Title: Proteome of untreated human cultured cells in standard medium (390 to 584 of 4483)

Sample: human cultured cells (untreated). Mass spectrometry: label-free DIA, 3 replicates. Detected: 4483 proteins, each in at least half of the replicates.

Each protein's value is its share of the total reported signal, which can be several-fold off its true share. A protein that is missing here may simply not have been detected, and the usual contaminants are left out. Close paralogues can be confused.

KARS1 [Q15046]: 500 ppm; RPL21 [P46778]: 490 ppm; PSMB1 [P20618]: 490 ppm; MARCKS [P29966]: 490 ppm; EWSR1 [Q01844]: 490 ppm; DDT [P30046]: 490 ppm; ATP5ME [P56385]: 480 ppm; SRSF1 [Q07955]: 480 ppm; H4C1 [P62805]: 480 ppm; CNBP [P62633]: 480 ppm; BCAP31 [P51572]: 480 ppm; ANAPC5 [Q9UJX4]: 480 ppm; RCC2 [Q9P258]: 480 ppm.
ESD [P10768]: 480 ppm; CYB5R3 [P00387]: 480 ppm; GMPS [P49915]: 480 ppm; EZR [P15311]: 480 ppm; FSCN1 [Q16658]: 480 ppm; EIF3F [O00303]: 480 ppm; PABPC4 [Q13310]: 480 ppm; PPP2CB [P62714]: 480 ppm; YWHAH [Q04917]: 480 ppm; PSMB2 [P49721]: 480 ppm; ISOC1 [Q96CN7]: 480 ppm; MCM3 [P25205]: 470 ppm; NPM3 [O75607]: 470 ppm.
EIF4B [P23588]: 470 ppm; CAND1 [Q86VP6]: 470 ppm; PDCD6IP [Q8WUM4]: 470 ppm; ATP5PD [O75947]: 470 ppm; GTF2I [P78347]: 470 ppm; NUTF2 [P61970]: 470 ppm; SF3A3 [Q12874]: 470 ppm; DLAT [P10515]: 460 ppm; ASNS [P08243]: 460 ppm; SMC2 [O95347]: 460 ppm; SF3B1 [O75533]: 460 ppm; SNRNP200 [O75643]: 460 ppm; G3BP1 [Q13283]: 450 ppm.
EIF5 [P55010]: 450 ppm; HADH [Q16836]: 450 ppm; RPN2 [P04844]: 450 ppm; ARPC2 [O15144]: 450 ppm; RPS24 [P62847]: 450 ppm; PSMC5 [P62195]: 450 ppm; EMD [P50402]: 450 ppm; COX6B1 [P14854]: 450 ppm; PSMC3 [P17980]: 450 ppm; DDB1 [Q16531]: 450 ppm; STT3A [P46977]: 440 ppm; TACO1 [Q9BSH4]: 440 ppm; CHORDC1 [Q9UHD1]: 440 ppm.
OLA1 [Q9NTK5]: 440 ppm; PFAS [O15067]: 440 ppm; FKBP3 [Q00688]: 440 ppm; APBB1 [O00213]: 440 ppm; TXNDC17 [Q9BRA2]: 440 ppm; HADHB [P55084]: 440 ppm; RPA3 [P35244]: 440 ppm; RAD23B [P54727]: 430 ppm; CSDE1 [O75534]: 430 ppm; PSME3 [P61289]: 430 ppm; ATP1B3 [P54709]: 430 ppm; DDX21 [Q9NR30]: 430 ppm; U2AF2 [P26368]: 430 ppm.
RNH1 [P13489]: 430 ppm; ERH [P84090]: 430 ppm; IPO4 [Q8TEX9]: 430 ppm; MYH9 [P35579]: 430 ppm; EIF2S1 [P05198]: 430 ppm; PSMC6 [P62333]: 420 ppm; PFDN2 [Q9UHV9]: 420 ppm; EIF3I [Q13347]: 420 ppm; COPB2 [P35606]: 420 ppm; IPO7 [O95373]: 420 ppm; SMC1A [Q14683]: 420 ppm; PSME1 [Q06323]: 420 ppm; SLC25A11 [Q02978]: 420 ppm.
CTPS1 [P17812]: 420 ppm; PSMA6 [P60900]: 420 ppm; ATL2 [Q8NHH9]: 420 ppm; PSMC2 [P35998]: 420 ppm; API5 [Q9BZZ5]: 420 ppm; SNRPD3 [P62318]: 420 ppm; ATP5F1D [P30049]: 420 ppm; DAD1 [P61803]: 410 ppm; BANF1 [O75531]: 410 ppm; SRSF7 [Q16629]: 410 ppm; ALYREF [Q86V81]: 410 ppm; ARCN1 [P48444]: 410 ppm; SSR4 [P51571]: 410 ppm.
SND1 [Q7KZF4]: 410 ppm; RPL37A [P61513]: 410 ppm; SEC61A1 [P61619]: 410 ppm; TPT1 [P13693]: 410 ppm; STRAP [Q9Y3F4]: 400 ppm; ETF1 [P62495]: 400 ppm; PEPD [P12955]: 400 ppm; DDX1 [Q92499]: 400 ppm; MAT2A [P31153]: 400 ppm; LAP3 [P28838]: 400 ppm; DHX9 [Q08211]: 400 ppm; BUB3 [O43684]: 400 ppm; LSM3 [P62310]: 400 ppm.
DNPH1 [O43598]: 390 ppm; PSMA3 [P25788]: 390 ppm; RPS29 [P62273]: 390 ppm; HARS1 [P12081]: 390 ppm; ACTN1 [P12814]: 390 ppm; CYC1 [P08574]: 390 ppm; NPEPPS [P55786]: 390 ppm; RARS1 [P54136]: 390 ppm; AIMP2 [Q13155]: 390 ppm; GLG1 [Q92896]: 390 ppm; VCL [P18206]: 390 ppm; MAPRE1 [Q15691]: 390 ppm; SF3B2 [Q13435]: 390 ppm.
ARHGEF2 [Q92974]: 380 ppm; PSMA1 [P25786]: 380 ppm; ZW10 [O43264]: 380 ppm; PSMB4 [P28070]: 380 ppm; RAP1B [P61224]: 380 ppm; VAT1 [Q99536]: 380 ppm; HINT1 [P49773]: 380 ppm; LARS1 [Q9P2J5]: 380 ppm; G6PD [P11413]: 380 ppm; QARS1 [P47897]: 380 ppm; HSD17B10 [Q99714]: 380 ppm; TPM3 [J3KN67]: 380 ppm; SF3B3 [Q15393]: 380 ppm.
PDHB [P11177]: 380 ppm; TARS1 [P26639]: 380 ppm; CALU [O43852]: 380 ppm; TTC27 [Q6P3X3]: 380 ppm; FARSA [Q9Y285]: 380 ppm; LMAN2 [Q12907]: 380 ppm; MYDGF [Q969H8]: 380 ppm; EIF3H [O15372]: 380 ppm; ATP2A2 [P16615]: 380 ppm; RRP1 [P56182]: 380 ppm; HYDIN [Q4G0P3]: 380 ppm; FARSB [Q9NSD9]: 370 ppm; MCM5 [P33992]: 370 ppm.
SNRPB/SNRPN [P14678]: 370 ppm; ATAD3A [Q9NVI7]: 370 ppm; PSMB5 [P28074]: 370 ppm; PRPF19 [Q9UMS4]: 370 ppm; JPT2 [Q9H910]: 370 ppm; SEPTIN11 [Q9NVA2]: 370 ppm; LBR [Q14739]: 370 ppm; IDH3A [P50213]: 370 ppm; MRI1 [Q9BV20]: 370 ppm; HADHA [P40939]: 370 ppm; DSP [P15924]: 370 ppm; UBE2K [P61086]: 370 ppm; VBP1 [P61758]: 370 ppm.
IQGAP1 [P46940]: 360 ppm; NEDD8 [Q15843]: 360 ppm; COPA [P53621]: 360 ppm; NUDT21 [O43809]: 360 ppm; CDKN2A [P42771]: 360 ppm; MCM6 [Q14566]: 360 ppm; BZW1 [Q7L1Q6]: 360 ppm; COX5B [P10606]: 360 ppm; SNRPGP15/SNRPG [A8MWD9]: 360 ppm; DCTN2 [Q13561]: 360 ppm; ECHS1 [P30084]: 360 ppm; HYOU1 [Q9Y4L1]: 360 ppm; SAR1A [Q9NR31]: 360 ppm.
IDH1 [O75874]: 360 ppm; EIF2B5 [Q13144]: 360 ppm; ATP5PB [P24539]: 350 ppm; ERLIN2 [O94905]: 350 ppm; PSMD8 [P48556]: 350 ppm; DARS2 [Q6PI48]: 350 ppm; EDF1 [O60869]: 350 ppm; TNPO1 [Q92973]: 350 ppm; CLTA [P09496]: 350 ppm; MAD2L1 [Q13257]: 350 ppm; PSMC4 [P43686]: 350 ppm; ARHGDIA [P52565]: 350 ppm; IGF2BP3 [O00425]: 350 ppm.
PRDX4 [Q13162]: 350 ppm; MAP2K4 [P45985]: 350 ppm; MAPK1 [P28482]: 350 ppm; SCP2 [P22307]: 350 ppm; PNP [P00491]: 350 ppm; TMSB10 [P63313]: 350 ppm; FH [P07954]: 350 ppm; AP2B1 [P63010]: 350 ppm; CCDC124 [Q96CT7]: 340 ppm; TK1 [P04183]: 340 ppm; DYNLL1 [P63167]: 340 ppm; MYH10 [P35580]: 340 ppm; MCM4 [P33991]: 340 ppm.